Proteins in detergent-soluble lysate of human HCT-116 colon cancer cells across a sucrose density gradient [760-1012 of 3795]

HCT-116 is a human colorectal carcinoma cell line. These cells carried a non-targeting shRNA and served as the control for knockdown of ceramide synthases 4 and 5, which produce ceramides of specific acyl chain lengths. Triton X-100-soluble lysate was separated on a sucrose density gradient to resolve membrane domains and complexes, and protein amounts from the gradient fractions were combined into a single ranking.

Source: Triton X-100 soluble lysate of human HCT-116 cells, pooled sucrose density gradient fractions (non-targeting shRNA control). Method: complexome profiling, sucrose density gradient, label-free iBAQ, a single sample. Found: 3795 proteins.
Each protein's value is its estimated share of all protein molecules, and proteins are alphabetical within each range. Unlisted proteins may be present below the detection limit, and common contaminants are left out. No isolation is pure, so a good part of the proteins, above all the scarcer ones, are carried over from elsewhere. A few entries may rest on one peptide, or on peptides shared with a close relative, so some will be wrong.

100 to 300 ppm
Gene	Description
ACAT2	Acetyl-CoA acetyltransferase, cytosolic
ACOT13	Acyl-coenzyme A thioesterase 13
ACSL4	Long-chain-fatty-acid--CoA ligase 4
ACTR2	Actin-related protein 2
ADPGK	ADP-dependent glucokinase
AGTRAP	Type-1 angiotensin II receptor-associated protein
AKR1A1	Aldo-keto reductase family 1 member A1
APOO	MICOS complex subunit
ARL2	ADP-ribosylation factor-like protein 2
ATP2B1	Plasma membrane calcium-transporting ATPase 1
BAG6	
BPNT1	3(2),5-bisphosphate nucleotidase 1
BZW1	eIF5-mimic protein 2
CA2	Carbonic anhydrase 2
CACNG6	Voltage-dependent calcium channel gamma-6 subunit
CAPN1	Calpain-1 catalytic subunit
CCT4	T-complex protein 1 subunit delta
CD99	CD99 antigen
CLDN3	Claudin-3
CLTC	Clathrin heavy chain
CNN2	Calponin
CTSB	Cathepsin B
CTSD	Cathepsin D
CYB561D2	Uncharacterized protein
DDX17	Probable ATP-dependent RNA helicase DDX17
DNAJB13	DnaJ homolog subfamily B member 13
DRAP1	Dr1-associated corepressor
DSTN	Destrin
DUSP3	Dual specificity protein phosphatase 3
DYNC1H1	Cytoplasmic dynein 1 heavy chain 1
ERMP1	Endoplasmic reticulum metallopeptidase 1
ERP29	Endoplasmic reticulum resident protein 29
ESYT1	Extended synaptotagmin-1
FASN	Fatty acid synthase
FAU	40S ribosomal protein S30
G6PD	Glucose-6-phosphate 1-dehydrogenase
GGCT	Gamma-glutamylcyclotransferase
GSR	Glutathione reductase, mitochondrial
HADHA	Trifunctional enzyme subunit alpha, mitochondrial
HDHD5	Haloacid dehalogenase-like hydrolase domain-containing 5
HINT2	Adenosine 5'-monophosphoramidase HINT2
HLA-C	HLA class I histocompatibility antigen, C alpha chain
HNRNPM	Heterogeneous nuclear ribonucleoprotein M
IDH3A	Isocitrate dehydrogenase [NAD] subunit alpha, mitochondrial
IDH3B	Isocitrate dehydrogenase
ILVBL	2-hydroxyacyl-CoA lyase 2
IMPA1	Inositol monophosphatase 1
INIP	SOSS complex subunit C
IPO9	Importin-9
ISCA2	Iron-sulfur cluster assembly 2 homolog, mitochondrial
ISYNA1	Inositol-3-phosphate synthase 1
ITGA3	Integrin alpha-3
ITGB6	Integrin beta
JPT1	Jupiter microtubule associated homolog 1
LMAN1	Protein ERGIC-53
LMAN2L	VIP36-like protein
LSM5	U6 snRNA-associated Sm-like protein LSm5
LYPLAL1	Lysophospholipase-like protein 1
MAP1LC3B	Microtubule-associated protein 1 light chain 3 beta, isoform CRA_f
MAP4	Microtubule-associated protein
MAPRE1	Microtubule-associated protein RP/EB family member 1
MAT2B	Methionine adenosyltransferase 2 subunit beta
MLST8	Target of rapamycin complex subunit LST8
MT-ATP8	ATP synthase F(0) complex subunit 8
MYG1	MYG1 exonuclease
Nbla03646	Delta(24)-sterol reductase
NCEH1	Arylacetamide deacetylase-like 1
NDRG3	NDRG family member 3, isoform CRA_c
NDUFS2	NADH dehydrogenase [ubiquinone] iron-sulfur protein 2, mitochondrial
NPC2	Epididymal secretory protein E1
NRAS	GTPase NRas
NTMT1	N-terminal Xaa-Pro-Lys N-methyltransferase 1
NUBP2	Cytosolic Fe-S cluster assembly factor NUBP2
PAK2	Serine/threonine-protein kinase PAK 2
PCYOX1	Prenylcysteine oxidase 1
PFKL	ATP-dependent 6-phosphofructokinase, liver type
PGAM5	Serine/threonine-protein phosphatase PGAM5, mitochondrial
PLSCR3	Phospholipid scramblase 3
PMM2	Phosphomannomutase 2
PPA2	Inorganic pyrophosphatase 2, mitochondrial
PPME1	Protein phosphatase methylesterase 1
PREB	Guanine nucleotide-exchange factor SEC12
PRKCSH	Glucosidase 2 subunit beta
PSMD2	26S proteasome non-ATPase regulatory subunit 2
PSMD4	26S proteasome non-ATPase regulatory subunit 4
PSMD9	26S proteasome non-ATPase regulatory subunit 9
PSME3	Proteasome activator complex subunit 3
RAB35	Ras-related protein Rab-35
RCC1	Regulator of chromosome condensation
RFC2	Replication factor C subunit 2
RNH1	Ribonuclease inhibitor
RPL11	Large ribosomal subunit protein uL5
RPL24	60S ribosomal protein L24
RPL29	Large ribosomal subunit protein eL29
RPS14	Small ribosomal subunit protein uS11
SACM1L	Phosphatidylinositol-3-phosphatase SAC1
SDHB	Succinate dehydrogenase [ubiquinone] iron-sulfur subunit, mitochondrial
SERPINB6	Serpin B6
SLC35B2	Adenosine 3'-phospho 5'-phosphosulfate transporter 1
SLC44A2	Choline transporter-like protein 2
SNCG	Gamma-synuclein
SNRPD1	Small nuclear ribonucleoprotein Sm D1
SNRPD3	Small nuclear ribonucleoprotein Sm D3
SPRYD7	SPRY domain-containing protein 7
SRSF1	Serine/arginine-rich-splicing factor 1
SSR3	Translocon-associated protein subunit gamma
STMN1	Stathmin
SUCLG1	Succinate--CoA ligase [ADP/GDP-forming] subunit alpha, mitochondrial
TCEA1	Transcription elongation factor A protein 1
TMEM165	Putative divalent cation/proton antiporter TMEM165
TMEM41A	Transmembrane protein 41A
TMEM70	Transmembrane protein 70, mitochondrial
TMX2	Thioredoxin-related transmembrane protein 2
TNPO3	Transportin-3
TPD52L1	Tumor protein D53
TPP1	Tripeptidyl-peptidase 1
TUBB3	Tubulin beta-3 chain
UBE2S	Ubiquitin-conjugating enzyme E2 S
WARS1	Tryptophan--tRNA ligase, cytoplasmic
XPO5	Exportin-5
YES1	Tyrosine-protein kinase
YIPF4	Protein YIPF4
YWHAE	14-3-3 protein epsilon

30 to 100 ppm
Gene name	Description
AAAS	Aladin
ACTR3	Actin-related protein 3
ACYP2	Acylphosphatase-2
ADISSP	Adipose-secreted signaling protein
ADSS2	Adenylosuccinate synthetase isozyme 2
AIFM2	Ferroptosis suppressor protein 1
AKR7A2	Aflatoxin B1 aldehyde reductase member 2
ALDH1A3	Retinaldehyde dehydrogenase 3
APEX1	DNA repair nuclease/redox regulator APEX1
ARF6	ADP-ribosylation factor 6
ARFIP2	Arfaptin-2
ARLN	Sarcoplasmic/endoplasmic reticulum calcium ATPase regulator ARLN
ARPC5	Actin-related protein 2/3 complex subunit 5
ATP11C	Phospholipid-transporting ATPase IG
ATP6V0A2	V-type proton ATPase 116 kDa subunit a 2
AUP1	Lipid droplet-regulating VLDL assembly factor AUP1
BPNT2	Golgi-resident adenosine 3',5'-bisphosphate 3'-phosphatase
C19orf12	Protein C19orf12
CAPZA2	F-actin-capping protein subunit alpha-2
CDS2	Phosphatidate cytidylyltransferase 2
CHCHD3	MICOS complex subunit
CNBP	CCHC-type zinc finger nucleic acid binding protein
CNIH4	Protein cornichon homolog 4
COQ6	Ubiquinone biosynthesis monooxygenase COQ6, mitochondrial
CPD	Carboxypeptidase D
CPT1A	Carnitine O-palmitoyltransferase 1, liver isoform
CYRIB	CYFIP-related Rac1 interactor B
DBN1	Drebrin
DDX3X	ATP-dependent RNA helicase DDX3X
DDX5	Probable ATP-dependent RNA helicase DDX5
DLD	Dihydrolipoyl dehydrogenase, mitochondrial
DTYMK	Thymidylate kinase
EEF1D	Elongation factor 1-delta
ENOPH1	Enolase-phosphatase E1
EXTL2	Exostosin-like 2
FAM241B	Protein FAM241B
FANCI	Fanconi anemia group I protein
FLNB	Filamin-B
FLOT1	Flotillin-1
FXYD3	FXYD domain-containing ion transport regulator
GCLM	Glutamate--cysteine ligase regulatory subunit
GCSH	Glycine cleavage system H protein, mitochondrial
GDI2	Rab GDP dissociation inhibitor beta
GFUS	GDP-L-fucose synthase
GOLGA7	Golgin subfamily A member 7
GTF2A2	Transcription initiation factor IIA subunit 2
GTF2F2	General transcription factor IIF subunit 2
HADH	Hydroxyacyl-coenzyme A dehydrogenase, mitochondrial
HARS1	Histidine--tRNA ligase, cytoplasmic
HNRNPA0	Heterogeneous nuclear ribonucleoprotein A0
HSDL1	Inactive hydroxysteroid dehydrogenase-like protein 1
IPO4	Importin-4
KDELR1	ER lumen protein-retaining receptor 1
LNPK	Endoplasmic reticulum junction formation protein lunapark
LPCAT1	Lysophosphatidylcholine acyltransferase 1
MAPK1	Mitogen-activated protein kinase 1
MARCHF5	E3 ubiquitin-protein ligase MARCHF5
MIEN1	Migration and invasion enhancer 1
MTX2	Metaxin-2
NCSTN	Nicastrin
NIPA1	Magnesium transporter NIPA1
NONO	Non-POU domain-containing octamer-binding protein
NPTN	Neuroplastin
NSFL1C	NSFL1 cofactor p47
NUDT1	Oxidized purine nucleoside triphosphate hydrolase
NUP205	Nuclear pore complex protein Nup205
NUP210	Nuclear pore membrane glycoprotein 210
ORMDL3	ORM1-like protein 3
PARP1	Poly [ADP-ribose] polymerase 1
PDLIM1	PDZ and LIM domain protein 1
PDLIM5	PDZ and LIM domain protein 5
PGLS	6-phosphogluconolactonase
PI4K2A	Phosphatidylinositol 4-kinase type 2-alpha
PITPNA	Phosphatidylinositol transfer protein alpha isoform
PLSCR1	Phospholipid scramblase
POLR2L	DNA-directed RNA polymerases I, II, and III subunit RPABC5
PPIL3	Peptidyl-prolyl cis-trans isomerase-like 3
PSMB1	Proteasome subunit beta type-1
PSMB6	Proteasome subunit beta type-6
PSMG3	Proteasome assembly chaperone 3
PYCR2	Pyrroline-5-carboxylate reductase 2
QDPR	Dihydropteridine reductase
RAB23	Ras-related protein Rab-23
RAB3D	Ras-related protein Rab-3D
RAB5B	Ras-related protein Rab-5B
RAB8A	Ras-related protein Rab-8A
RCC2	Protein RCC2
RFC4	Replication factor C subunit 4
RFT1	Protein RFT1 homolog
ROMO1	Reactive oxygen species modulator 1
RPLP0	Large ribosomal subunit protein uL10
RTN4	Reticulon
S100A13	Protein S100-A13
SAE1	SUMO-activating enzyme subunit 1
SCARB2	Lysosome membrane protein 2
SDHC	Succinate dehydrogenase cytochrome b560 subunit, mitochondrial
SEC62	Translocation protein SEC62
SGPP1	Sphingosine-1-phosphate phosphatase 1
SLC7A1	High affinity cationic amino acid transporter 1
SMIM12	Small integral membrane protein 12
SMIM13	Small integral membrane protein 13
SMPDL3B	Acid sphingomyelinase-like phosphodiesterase 3b
SNU13	NHP2-like protein 1
SOAT1	Sterol O-acyltransferase 1
SPINT2	Kunitz-type protease inhibitor 2
SRSF7	Serine/arginine-rich-splicing factor 7
SVIP	Small VCP/p97-interacting protein
SYMPK	Symplekin
SYNGR1	Synaptogyrin-1
SYT1	Synaptotagmin I, isoform CRA_b
TAGLN2	Transgelin-2
TBCB	Tubulin-folding cofactor B
TIMM17A	Mitochondrial import inner membrane translocase subunit Tim17-A
TKFC	Triokinase/FMN cyclase
TMEM179B	Transmembrane protein 179B
TMEM41B	Transmembrane protein 41B
TMSB10	Thymosin beta-10
TPRG1L	Tumor protein p63-regulated gene 1-like protein
TRAM1	Translocating chain-associated membrane protein 1
TSTD1	Thiosulfate:glutathione sulfurtransferase
TTC1	Tetratricopeptide repeat protein 1
TUBA4A	Tubulin alpha-4A chain
U2AF1L5	Splicing factor U2AF 35 kDa subunit-like protein
UBQLN1	Ubiquilin-1
UCHL5	Ubiquitin carboxyl-terminal hydrolase
UGDH	UDP-glucose 6-dehydrogenase
UMPS	Uridine 5'-monophosphate synthase
WDFY1	WD repeat and FYVE domain-containing protein 1
YWHAB	14-3-3 protein beta/alpha
ZNF207	BUB3-interacting and GLEBS motif-containing protein ZNF207